Proteome of serum-starved human HKE3 colorectal cancer cells carrying low levels of mutant KRAS G13D (rows 1–319 of 4473)

HKE3 is a clone derived from the HCT116 human colorectal carcinoma line by gene targeting of the mutant KRAS G13D allele. It retains only low, non-transforming levels of the mutant GTPase, so it serves as a near-isogenic partner to the parental line, which is strongly driven by oncogenic KRAS. The cells were metabolically labelled in SILAC medium and serum-starved for 12 hours. They were then lysed in a mild NP-40 detergent buffer, cleared by centrifugation and fractionated on a gel before digestion.

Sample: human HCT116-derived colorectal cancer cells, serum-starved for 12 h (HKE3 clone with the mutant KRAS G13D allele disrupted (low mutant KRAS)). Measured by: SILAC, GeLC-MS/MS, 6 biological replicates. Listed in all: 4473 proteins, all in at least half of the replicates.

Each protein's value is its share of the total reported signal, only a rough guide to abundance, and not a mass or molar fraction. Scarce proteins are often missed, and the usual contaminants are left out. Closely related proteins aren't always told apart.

| rank | gene name | name | amount (ppm) |
| --- | --- | --- | --- |
| 1 | FASN | Fatty acid synthase | 39000 |
| 2 | HSP90AB1 | Heat shock protein HSP 90-beta | 38000 |
| 3 | ACTG1 | Actin, cytoplasmic 2 | 25000 |
| 4 | PKM | Pyruvate kinase PKM | 19000 |
| 5 | GAPDH | Glyceraldehyde-3-phosphate dehydrogenase | 18000 |
| 6 | ENO1 | Alpha-enolase | 18000 |
| 7 | EEF1A1/EEF1A1P5 | Elongation factor 1-alpha 1 | 14000 |
| 8 | EZR | Ezrin | 13000 |
| 9 | HSPA8 | Heat shock cognate 71 kDa protein | 13000 |
| 10 | HSP90AA1 | Heat shock protein HSP 90-alpha | 13000 |
| 11 | ANXA2/ANXA2P2 | Annexin A2 | 12000 |
| 12 | HSPA5 | Endoplasmic reticulum chaperone BiP | 11000 |
| 13 | HSPD1 | 60 kDa heat shock protein, mitochondrial | 11000 |
| 14 | ANXA1 | Annexin A1 | 10000 |
| 15 | YWHAZ | 14-3-3 protein zeta/delta | 9400 |
| 16 | PPIA | Peptidyl-prolyl cis-trans isomerase A | 9300 |
| 17 | MYH9 | Myosin-9 | 9000 |
| 18 | KRT8 | Keratin, type II cytoskeletal 8 | 8500 |
| 19 | EEF2 | Elongation factor 2 | 8500 |
| 20 | LMNA | Prelamin-A/C | 8200 |
| 21 | TUBA1B | Tubulin alpha-1B chain | 8200 |
| 22 | PFN1 | Profilin-1 | 7600 |
| 23 | PRDX1 | Peroxiredoxin-1 | 7100 |
| 24 | ACTN4 | Alpha-actinin-4 | 7000 |
| 25 | ALDOA | Fructose-bisphosphate aldolase A | 6800 |
| 26 | P4HB | Protein disulfide-isomerase | 5900 |
| 27 | CLTC | Clathrin heavy chain 1 | 5800 |
| 28 | LDHB | L-lactate dehydrogenase B chain | 5300 |
| 29 | TKT | Transketolase | 5200 |
| 30 | FLNA | Filamin-A | 5200 |
| 31 | KRT19 | Keratin, type I cytoskeletal 19 | 4900 |
| 32 | TUBB4B | Tubulin beta-4B chain | 4800 |
| 33 | HSPB1 | Heat shock protein beta-1 | 4800 |
| 34 | PGK1 | Phosphoglycerate kinase 1 | 4500 |
| 35 | RPS27A | Ubiquitin-ribosomal protein eS31 fusion protein | 4500 |
| 36 | HSP90B1 | Endoplasmin | 4500 |
| 37 | TPI1 | Triosephosphate isomerase | 4100 |
| 38 | KRT18 | Keratin, type I cytoskeletal 18 | 4000 |
| 39 | LDHA | L-lactate dehydrogenase A chain | 3900 |
| 40 | CCT8 | T-complex protein 1 subunit theta | 3800 |
| 41 | FLNB | Filamin-B | 3700 |
| 42 | RPLP2 | Large ribosomal subunit protein P2 | 3600 |
| 43 | PRKDC | DNA-dependent protein kinase catalytic subunit | 3600 |
| 44 | NME2 | Nucleoside diphosphate kinase B | 3500 |
| 45 | CFL1 | Cofilin-1 | 3500 |
| 46 | ATP5F1B | ATP synthase F(1) complex subunit beta, mitochondrial | 3500 |
| 47 | HSPE1 | 10 kDa heat shock protein, mitochondrial | 3400 |
| 48 | HSPA1B/HSPA1A | Heat shock 70 kDa protein 1B | 3300 |
| 49 | CCT2 | T-complex protein 1 subunit beta | 3200 |
| 50 | ATP5F1A | ATP synthase F(1) complex subunit alpha, mitochondrial | 3200 |
| 51 | HSPA9 | Stress-70 protein, mitochondrial | 3200 |
| 52 | H4C1 | Histone H4 | 3100 |
| 53 | AHNAK | Neuroblast differentiation-associated protein AHNAK | 3100 |
| 54 | CCT3 | T-complex protein 1 subunit gamma | 3100 |
| 55 | DYNC1H1 | Cytoplasmic dynein 1 heavy chain 1 | 2800 |
| 56 | PDIA3 | Protein disulfide-isomerase A3 | 2800 |
| 57 | NPM1 | Nucleophosmin | 2700 |
| 58 | EIF4A1 | Eukaryotic initiation factor 4A-I | 2700 |
| 59 | ANXA3 | Annexin A3 | 2600 |
| 60 | LGALS1 | Galectin-1 | 2600 |
| 61 | XRCC6 | X-ray repair cross-complementing protein 6 | 2600 |
| 62 | CCT4 | T-complex protein 1 subunit delta | 2500 |
| 63 | IQGAP1 | Ras GTPase-activating-like protein IQGAP1 | 2500 |
| 64 | STIP1 | Stress-induced-phosphoprotein 1 | 2500 |
| 65 | GSTP1 | Glutathione S-transferase P | 2400 |
| 66 | TCP1 | T-complex protein 1 subunit alpha | 2400 |
| 67 | UBA1 | Ubiquitin-like modifier-activating enzyme 1 | 2400 |
| 68 | EIF5A/EIF5AL1 | Eukaryotic translation initiation factor 5A-1 | 2300 |
| 69 | ARHGDIA | Rho GDP-dissociation inhibitor 1 | 2300 |
| 70 | PHB1 | Prohibitin 1 | 2200 |
| 71 | YWHAE | 14-3-3 protein epsilon | 2200 |
| 72 | S100A6 | Protein S100-A6 | 2100 |
| 73 | MDH2 | Malate dehydrogenase, mitochondrial | 2100 |
| 74 | LRPPRC | Leucine-rich PPR motif-containing protein, mitochondrial | 2100 |
| 75 | CCT5 | T-complex protein 1 subunit epsilon | 2100 |
| 76 | TPM4 | Tropomyosin alpha-4 chain | 2100 |
| 77 | RAN | GTP-binding nuclear protein Ran | 2100 |
| 78 | ANXA5 | Annexin A5 | 2100 |
| 79 | RPSA | Small ribosomal subunit protein uS2 | 2000 |
| 80 | RPS3 | Small ribosomal subunit protein uS3 | 2000 |
| 81 | CCT6A | T-complex protein 1 subunit zeta | 2000 |
| 82 | MIF | Macrophage migration inhibitory factor | 2000 |
| 83 | XRCC5 | X-ray repair cross-complementing protein 5 | 2000 |
| 84 | SFN | 14-3-3 protein sigma | 2000 |
| 85 | PHB2 | Prohibitin-2 | 2000 |
| 86 | AKAP12 | A-kinase anchor protein 12 | 1900 |
| 87 | CCT7 | T-complex protein 1 subunit eta | 1900 |
| 88 | EEF1G | Elongation factor 1-gamma | 1900 |
| 89 | EIF3A | Eukaryotic translation initiation factor 3 subunit A | 1800 |
| 90 | TUBB | Tubulin beta chain | 1800 |
| 91 | PGAM1 | Phosphoglycerate mutase 1 | 1800 |
| 92 | PPIB | Peptidyl-prolyl cis-trans isomerase B | 1700 |
| 93 | RACK1 | Small ribosomal subunit protein RACK1 | 1700 |
| 94 | EPRS1 | Bifunctional glutamate/proline--tRNA ligase | 1700 |
| 95 | CKB | Creatine kinase B-type | 1700 |
| 96 | HNRNPK | Heterogeneous nuclear ribonucleoprotein K | 1700 |
| 97 | RPLP0/RPLP0P6 | Large ribosomal subunit protein uL10 | 1700 |
| 98 | VCP | Transitional endoplasmic reticulum ATPase | 1700 |
| 99 | EEF1D | Elongation factor 1-delta | 1700 |
| 100 | ASNS | Asparagine synthetase [glutamine-hydrolyzing] | 1700 |
| 101 | GANAB | Neutral alpha-glucosidase AB | 1600 |
| 102 | TXN | Thioredoxin | 1600 |
| 103 | H2BC13/H2BC14/H2BC15/… | Histone H2B type 1-L | 1600 |
| 104 | VCL | Vinculin | 1600 |
| 105 | TLN1 | Talin-1 | 1600 |
| 106 | PDIA4 | Protein disulfide-isomerase A4 | 1600 |
| 107 | ACLY | ATP-citrate synthase | 1600 |
| 108 | B4DVJ0 | Glucose-6-phosphate isomerase | 1500 |
| 109 | HYOU1 | Hypoxia up-regulated protein 1 | 1500 |
| 110 | GCN1 | Stalled ribosome sensor GCN1 | 1500 |
| 111 | AHCY | Adenosylhomocysteinase | 1500 |
| 112 | HSPA4 | Heat shock 70 kDa protein 4 | 1500 |
| 113 | AARS1 | Alanine--tRNA ligase, cytoplasmic | 1500 |
| 114 | IARS1 | Isoleucine--tRNA ligase, cytoplasmic | 1500 |
| 115 | PLEC | Plectin | 1500 |
| 116 | PLIN3 | Perilipin-3 | 1500 |
| 117 | SFPQ | Splicing factor, proline- and glutamine-rich | 1400 |
| 118 | CALM1 | Calmodulin | 1400 |
| 119 | CLIC1 | Chloride intracellular channel protein 1 | 1400 |
| 120 | KPNB1 | Importin subunit beta-1 | 1400 |
| 121 | VDAC1 | Non-selective voltage-gated ion channel VDAC1 | 1400 |
| 122 | YARS1 | Tyrosine--tRNA ligase, cytoplasmic | 1400 |
| 123 | FABP5 | Fatty acid-binding protein 5 | 1300 |
| 124 | FSCN1 | Fascin | 1300 |
| 125 | MSN | Moesin | 1300 |
| 126 | MAP4 | Microtubule-associated protein 4 | 1300 |
| 127 | PTMA | Prothymosin alpha | 1300 |
| 128 | MYOF | Myoferlin | 1300 |
| 129 | CAND1 | Cullin-associated NEDD8-dissociated protein 1 | 1300 |
| 130 | PRDX6 | Peroxiredoxin-6 | 1300 |
| 131 | CANX | Calnexin | 1300 |
| 132 | NME1 | Nucleoside diphosphate kinase A | 1300 |
| 133 | ARF1/ARF3 | ADP-ribosylation factor 1 | 1300 |
| 134 | CACYBP | Calcyclin-binding protein | 1300 |
| 135 | ALDH1A3 | Retinaldehyde dehydrogenase 3 | 1200 |
| 136 | PRDX5 | Peroxiredoxin-5, mitochondrial | 1200 |
| 137 | RPS12 | Small ribosomal subunit protein eS12 | 1200 |
| 138 | SNRNP200 | U5 small nuclear ribonucleoprotein 200 kDa helicase | 1200 |
| 139 | HSPA6 | Heat shock 70 kDa protein 6 | 1200 |
| 140 | IMPDH2 | Inosine-5'-monophosphate dehydrogenase 2 | 1200 |
| 141 | GARS1 | Glycine--tRNA ligase | 1200 |
| 142 | HMGB1/HMGB1P1 | High mobility group protein B1 | 1200 |
| 143 | PFKP | ATP-dependent 6-phosphofructokinase, platelet type | 1200 |
| 144 | SLC3A2 | Amino acid transporter heavy chain SLC3A2 | 1200 |
| 145 | PHGDH | D-3-phosphoglycerate dehydrogenase | 1100 |
| 146 | PSAT1 | Phosphoserine aminotransferase | 1100 |
| 147 | CALR | Calreticulin | 1100 |
| 148 | PSMA7 | Proteasome subunit alpha type-7 | 1100 |
| 149 | NPEPPS | Puromycin-sensitive aminopeptidase | 1100 |
| 150 | CAP1 | Adenylyl cyclase-associated protein 1 | 1100 |
| 151 | PGD | 6-phosphogluconate dehydrogenase, decarboxylating | 1100 |
| 152 | MTHFD1 | C-1-tetrahydrofolate synthase, cytoplasmic | 1100 |
| 153 | DDB1 | DNA damage-binding protein 1 | 1100 |
| 154 | RAB10 | Ras-related protein Rab-10 | 1100 |
| 155 | PARP1 | Poly [ADP-ribose] polymerase 1 | 1100 |
| 156 | TUFM | Elongation factor Tu, mitochondrial | 1100 |
| 157 | TRAP1 | Heat shock protein 75 kDa, mitochondrial | 1100 |
| 158 | CRABP2 | Cellular retinoic acid-binding protein 2 | 1100 |
| 159 | TALDO1 | Transaldolase | 1000 |
| 160 | SPTAN1 | Spectrin alpha chain, non-erythrocytic 1 | 1000 |
| 161 | PARK7 | Parkinson disease protein 7 | 1000 |
| 162 | PRDX2 | Peroxiredoxin-2 | 1000 |
| 163 | CROCC | Rootletin | 1000 |
| 164 | H2AC20/H2AC18/H2AC14/… | Histone H2A type 2-C | 1000 |
| 165 | G6PD | Glucose-6-phosphate 1-dehydrogenase | 1000 |
| 166 | PA2G4 | Proliferation-associated protein 2G4 | 1000 |
| 167 | FKBP4 | Peptidyl-prolyl cis-trans isomerase FKBP4 | 1000 |
| 168 | TARS1 | Threonine--tRNA ligase 1, cytoplasmic | 1000 |
| 169 | PEBP1 | Phosphatidylethanolamine-binding protein 1 | 1000 |
| 170 | RPN1 | Dolichyl-diphosphooligosaccharide--protein glycosyltransferase subunit 1 | 1000 |
| 171 | PPP2R1A | Serine/threonine-protein phosphatase 2A 65 kDa regulatory subunit A alpha isoform | 990 |
| 172 | CSE1L | Exportin-2 | 990 |
| 173 | MDH1 | Malate dehydrogenase, cytoplasmic | 990 |
| 174 | PCNA | Proliferating cell nuclear antigen | 990 |
| 175 | STMN1 | Stathmin | 980 |
| 176 | S100A4 | Protein S100-A4 | 980 |
| 177 | HSP90AB2P | Putative heat shock protein HSP 90-beta 2 | 960 |
| 178 | DDX39B | Spliceosome RNA helicase DDX39B | 950 |
| 179 | PAICS | Bifunctional phosphoribosylaminoimidazole carboxylase/phosphoribosylaminoimidazole succinocarboxamide synthetase | 930 |
| 180 | PPA1 | Inorganic pyrophosphatase | 930 |
| 181 | ATP1A1 | Sodium/potassium-transporting ATPase subunit alpha-1 | 930 |
| 182 | RPL10A | Large ribosomal subunit protein uL1 | 920 |
| 183 | VDAC2 | Non-selective voltage-gated ion channel VDAC2 | 920 |
| 184 | SHMT2 | Serine hydroxymethyltransferase, mitochondrial | 910 |
| 185 | EIF4G1 | Eukaryotic translation initiation factor 4 gamma 1 | 910 |
| 186 | PSMD2 | 26S proteasome non-ATPase regulatory subunit 2 | 900 |
| 187 | MYL6 | Myosin light polypeptide 6 | 900 |
| 188 | TPD52L2 | Tumor protein D54 | 900 |
| 189 | SOD1 | Superoxide dismutase [Cu-Zn] | 880 |
| 190 | PDCD6IP | Programmed cell death 6-interacting protein | 870 |
| 191 | SPTBN1 | Spectrin beta chain, non-erythrocytic 1 | 870 |
| 192 | PYGL | Glycogen phosphorylase, liver form | 870 |
| 193 | ALDOC | Fructose-bisphosphate aldolase C | 860 |
| 194 | ACTN1 | Alpha-actinin-1 | 860 |
| 195 | NONO | Non-POU domain-containing octamer-binding protein | 860 |
| 196 | RPL12 | Large ribosomal subunit protein uL11 | 850 |
| 197 | KIF5B | Kinesin-1 heavy chain | 850 |
| 198 | RUVBL1 | RuvB-like 1 | 850 |
| 199 | IDH1 | Isocitrate dehydrogenase [NADP] cytoplasmic | 850 |
| 200 | ST13/ST13P4/ST13P5 | Hsc70-interacting protein | 850 |
| 201 | TRIM28 | Transcription intermediary factor 1-beta | 840 |
| 202 | SF3B3 | Splicing factor 3B subunit 3 | 840 |
| 203 | YWHAG | 14-3-3 protein gamma | 840 |
| 204 | TPR | Nucleoprotein TPR | 840 |
| 205 | NACA | Nascent polypeptide-associated complex subunit alpha | 830 |
| 206 | SF3B1 | Splicing factor 3B subunit 1 | 830 |
| 207 | SLC25A6 | ADP/ATP translocase 3 | 820 |
| 208 | PRDX3 | Thioredoxin-dependent peroxide reductase, mitochondrial | 820 |
| 209 | LMNB1 | Lamin-B1 | 820 |
| 210 | SET | Protein SET | 810 |
| 211 | ACACA | Acetyl-CoA carboxylase 1 | 810 |
| 212 | PTBP1 | Polypyrimidine tract-binding protein 1 | 810 |
| 213 | PDIA6 | Protein disulfide-isomerase A6 | 800 |
| 214 | SNRPD1 | Small nuclear ribonucleoprotein Sm D1 | 800 |
| 215 | S100A10 | Protein S100-A10 | 800 |
| 216 | EIF3B | Eukaryotic translation initiation factor 3 subunit B | 790 |
| 217 | VARS1 | Valine--tRNA ligase | 790 |
| 218 | TFRC | Transferrin receptor protein 1 | 790 |
| 219 | IPO5 | Importin-5 | 790 |
| 220 | RANBP1 | Ran-specific GTPase-activating protein | 790 |
| 221 | LARS1 | Leucine--tRNA ligase, cytoplasmic | 780 |
| 222 | NCL | Nucleolin | 780 |
| 223 | EIF3C/EIF3CL | Eukaryotic translation initiation factor 3 subunit C | 780 |
| 224 | RPS20 | Small ribosomal subunit protein uS10 | 770 |
| 225 | CAPZA1 | F-actin-capping protein subunit alpha-1 | 770 |
| 226 | WDR1 | WD repeat-containing protein 1 | 770 |
| 227 | SERPINH1 | Serpin H1 | 760 |
| 228 | GOT2 | Aspartate aminotransferase, mitochondrial | 760 |
| 229 | DARS1 | Aspartate--tRNA ligase, cytoplasmic | 760 |
| 230 | EIF4A3 | Eukaryotic initiation factor 4A-III | 760 |
| 231 | KHSRP | Far upstream element-binding protein 2 | 760 |
| 232 | PRMT1 | Protein arginine N-methyltransferase 1 | 750 |
| 233 | RPL11 | Large ribosomal subunit protein uL5 | 750 |
| 234 | RUVBL2 | RuvB-like 2 | 740 |
| 235 | PSMA6 | Proteasome subunit alpha type-6 | 740 |
| 236 | RARS1 | Arginine--tRNA ligase, cytoplasmic | 740 |
| 237 | CAPN1 | Calpain-1 catalytic subunit | 740 |
| 238 | COPA | Coatomer subunit alpha | 740 |
| 239 | PSMD3 | 26S proteasome non-ATPase regulatory subunit 3 | 730 |
| 240 | PSMD1 | 26S proteasome non-ATPase regulatory subunit 1 | 730 |
| 241 | CTNNA1 | Catenin alpha-1 | 730 |
| 242 | YWHAB | 14-3-3 protein beta/alpha | 730 |
| 243 | LRRC59 | Leucine-rich repeat-containing protein 59 | 720 |
| 244 | PRPF8 | Pre-mRNA-processing-splicing factor 8 | 720 |
| 245 | PTGES3 | Prostaglandin E synthase 3 | 720 |
| 246 | PSMD11 | 26S proteasome non-ATPase regulatory subunit 11 | 700 |
| 247 | GDI2 | Rab GDP dissociation inhibitor beta | 700 |
| 248 | YWHAQ | 14-3-3 protein theta | 690 |
| 249 | SYNCRIP | Heterogeneous nuclear ribonucleoprotein Q | 690 |
| 250 | PSMA1 | Proteasome subunit alpha type-1 | 680 |
| 251 | DDT/DDTL | D-dopachrome decarboxylase | 680 |
| 252 | CAD | Multifunctional protein CAD | 680 |
| 253 | ITGB1 | Integrin beta-1 | 680 |
| 254 | RAB11B | Ras-related protein Rab-11B | 670 |
| 255 | ATIC | Bifunctional purine biosynthesis protein ATIC | 670 |
| 256 | RPL38 | Large ribosomal subunit protein eL38 | 670 |
| 257 | EEF1B2 | Elongation factor 1-beta | 660 |
| 258 | PCBP1 | Poly(rC)-binding protein 1 | 660 |
| 259 | SARS1 | Serine--tRNA ligase, cytoplasmic | 660 |
| 260 | MVP | Major vault protein | 660 |
| 261 | LMNB2 | Lamin-B2 | 650 |
| 262 | GLUD1/GLUD2 | Glutamate dehydrogenase 1, mitochondrial | 650 |
| 263 | PSMA5 | Proteasome subunit alpha type-5 | 650 |
| 264 | APRT | Adenine phosphoribosyltransferase | 650 |
| 265 | ANXA6 | Annexin A6 | 640 |
| 266 | RPL5 | Large ribosomal subunit protein uL18 | 640 |
| 267 | UBE2N | Ubiquitin-conjugating enzyme E2 N | 640 |
| 268 | C1QBP | Complement component 1 Q subcomponent-binding protein, mitochondrial | 640 |
| 269 | MYL12B | Myosin regulatory light chain 12B | 640 |
| 270 | LTA4H | Leukotriene A-4 hydrolase | 630 |
| 271 | RPS16 | Small ribosomal subunit protein uS9 | 630 |
| 272 | GSR | Glutathione reductase, mitochondrial | 630 |
| 273 | EIF3L | Eukaryotic translation initiation factor 3 subunit L | 620 |
| 274 | GART | Trifunctional purine biosynthetic protein adenosine-3 | 620 |
| 275 | SCD | Stearoyl-CoA desaturase | 620 |
| 276 | FDPS | Farnesyl pyrophosphate synthase | 620 |
| 277 | ARPC4 | Actin-related protein 2/3 complex subunit 4 | 610 |
| 278 | ERP29 | Endoplasmic reticulum resident protein 29 | 610 |
| 279 | GSTO1 | Glutathione S-transferase omega-1 | 610 |
| 280 | PSMA4 | Proteasome subunit alpha type-4 | 600 |
| 281 | GOT1 | Aspartate aminotransferase, cytoplasmic | 600 |
| 282 | PABPC1 | Polyadenylate-binding protein 1 | 600 |
| 283 | COTL1 | Coactosin-like protein | 590 |
| 284 | EIF2S3/EIF2S3B | Eukaryotic translation initiation factor 2 subunit 3 | 590 |
| 285 | EIF5B | Eukaryotic translation initiation factor 5B | 590 |
| 286 | CAPNS1 | Calpain small subunit 1 | 580 |
| 287 | NOP56 | Nucleolar protein 56 | 580 |
| 288 | HNRNPU | Heterogeneous nuclear ribonucleoprotein U | 580 |
| 289 | PYCR1 | Pyrroline-5-carboxylate reductase 1, mitochondrial | 580 |
| 290 | GFPT1 | Glutamine--fructose-6-phosphate aminotransferase [isomerizing] 1 | 580 |
| 291 | RAB7A | Ras-related protein Rab-7a | 570 |
| 292 | SND1 | Staphylococcal nuclease domain-containing protein 1 | 570 |
| 293 | EIF4H | Eukaryotic translation initiation factor 4H | 570 |
| 294 | RPN2 | Dolichyl-diphosphooligosaccharide--protein glycosyltransferase subunit 2 | 570 |
| 295 | CYB5B | Cytochrome b5 type B | 570 |
| 296 | CKAP4 | Cytoskeleton-associated protein 4 | 570 |
| 297 | XPO1 | Exportin-1 | 570 |
| 298 | NUDC | Nuclear migration protein nudC | 560 |
| 299 | PSME1 | Proteasome activator complex subunit 1 | 560 |
| 300 | OLA1 | Obg-like ATPase 1 | 560 |
| 301 | RAB6A | Ras-related protein Rab-6A | 560 |
| 302 | TPT1 | Translationally-controlled tumor protein | 560 |
| 303 | NARS1 | Asparagine--tRNA ligase, cytoplasmic | 560 |
| 304 | TPM3 | Tropomyosin alpha-3 chain | 550 |
| 305 | EIF6 | Eukaryotic translation initiation factor 6 | 550 |
| 306 | YWHAH | 14-3-3 protein eta | 550 |
| 307 | HNRNPL | Heterogeneous nuclear ribonucleoprotein L | 550 |
| 308 | CD44 | CD44 antigen | 540 |
| 309 | ADH5 | Alcohol dehydrogenase class-3 | 540 |
| 310 | PRKCSH | Glucosidase 2 subunit beta | 540 |
| 311 | PFDN2 | Prefoldin subunit 2 | 540 |
| 312 | CSTB | Cystatin-B | 540 |
| 313 | HNRNPA2B1 | Heterogeneous nuclear ribonucleoproteins A2/B1 | 540 |
| 314 | ITGB4 | Integrin beta-4 | 540 |
| 315 | HSPH1 | Heat shock protein 105 kDa | 530 |
| 316 | CPOX | Oxygen-dependent coproporphyrinogen-III oxidase, mitochondrial | 530 |
| 317 | ATP2A2 | Sarcoplasmic/endoplasmic reticulum calcium ATPase 2 | 530 |
| 318 | PSMC1 | 26S proteasome regulatory subunit 4 | 520 |
| 319 | SNRPD3 | Small nuclear ribonucleoprotein Sm D3 | 520 |

Fatty acid synthase and HSP90 beta lead the list, followed by actin, glycolytic enzymes (pyruvate kinase, GAPDH, enolase) and several chaperone families. The simple-epithelium keratins 8, 18 and 19 also rank high, as expected for cells of intestinal epithelial origin. Values are each protein's share of the total signal, not absolute amounts. Because the lysate was cleared at 20,000 g after detergent extraction, chromatin-bound and detergent-insoluble proteins may be under-represented.